**Bos taurus RPLP0 Large ribosomal subunit protein uL10**

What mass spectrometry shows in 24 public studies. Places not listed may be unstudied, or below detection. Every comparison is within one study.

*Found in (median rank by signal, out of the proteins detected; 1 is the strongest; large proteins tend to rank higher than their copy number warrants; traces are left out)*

- myoblasts: rank 130 of 4800 (1 study)
- cumulus cells: rank 110 of 2100 (1 study)
- endometrial epithelial cells: rank 110 of 1700 (1 study)
- blastocyst: rank 130 of 2200 (2 studies, 110 to 150)
- testis: rank 240 of 4400 (1 study)
- anterior pituitary: rank 240 of 3800 (1 study)
- corpus luteum: rank 170 of 1700 (1 study)
- submandibular gland: rank 260 of 3100 (1 study)
- granulosa cells: rank 400 of 4100 (1 study)
- 4-6 cell embryo: rank 380 of 1600 (1 study)
- 8-12 cell embryo: rank 390 of 1600 (1 study)
- kidney: rank 760 of 5200 (1 study)
- MDBK cells: rank 620 of 3100 (1 study)
- MDBK cells (Bos taurus with Caprine alphaherpesvirus 1): rank 630 of 3100 (1 study)
- embryo: rank 470 of 1700 (1 study)
- milk somatic cells: rank 460 of 1500 (1 study)
- rumen epithelium: rank 670 of 3000 (1 study)
- arcuate nucleus: rank 900 of 4300 (1 study)
- skeletal muscle: rank 540 of 940 (1 study)

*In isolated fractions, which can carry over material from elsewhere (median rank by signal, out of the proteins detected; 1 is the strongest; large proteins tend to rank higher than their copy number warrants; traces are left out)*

- uterine fluid, extracellular vesicles: rank 150 of 1600 (2 studies, 100 to 190)
- heart, mitochondria: rank 420 of 3500 (1 study)
- BL20 cells, extracellular vesicles (Bos taurus with Theileria annulata): rank 200 of 810 (1 study)
- oviduct, decellularized extracellular matrix: rank 500 of 2500 (1 study)

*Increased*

- TNFα/IL-6/sIL-6R cytokines vs untreated, in culture medium of knee articular cartilage explants from 1-2-week-old calves: 2.5-fold (n=3)
- blastocyst vs 8-12 cell stage, in pools of 4 in vivo-developed embryos from Holstein donor cows: 2.4-fold (n=4)

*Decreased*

- injury plus cytokines vs untreated, in culture medium of knee articular cartilage explants from 1-2-week-old calves: 1.9-fold (n=3)
- estrous cycle day 8-12 vs day 5-7, in corpus luteum of German Fleckvieh dairy cows: 2.1-fold (n=8)
- conventional differentiation medium vs undifferentiated myoblasts in myoblast medium, in primary bovine myoblast lines derived from skeletal muscle and expanded in culture: 1.5-fold (n=2)

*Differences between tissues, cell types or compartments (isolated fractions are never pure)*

- outer cortex region 1 vs outer cortex region 2, in insoluble fraction of lens cortex fiber cells from bovine lenses: 3.2-fold higher (n=4)
- outer cortex region 1 vs outer cortex region 2, in soluble fraction of lens cortex fiber cells from bovine lenses: 5.1-fold higher (n=4)